**5568403 Uncharacterized protein in Aedes aegypti [Q174Q3]**

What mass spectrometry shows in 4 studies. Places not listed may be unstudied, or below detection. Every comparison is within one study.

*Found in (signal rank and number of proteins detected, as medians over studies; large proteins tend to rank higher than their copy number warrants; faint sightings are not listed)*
- embryo (Aedes aegypti with Wolbachia pipientis)  rank 27 of 1000 (1 study)
- testis (Aedes aegypti with Wolbachia pipientis)  rank 430 of 2400 (1 study)
- larva  rank 500 of 860 (1 study)
- midgut  rank 980 of 2900 (1 study)
- Aag-2 cells (Aedes aegypti with Chikungunya virus)  rank 680 of 1300 (1 study)
- Aag-2 cells  rank 950 of 1400 (1 study)

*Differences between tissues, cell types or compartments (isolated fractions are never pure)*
- Aedes aegypti; early embryo vs testis: 4.8-fold higher (n=3)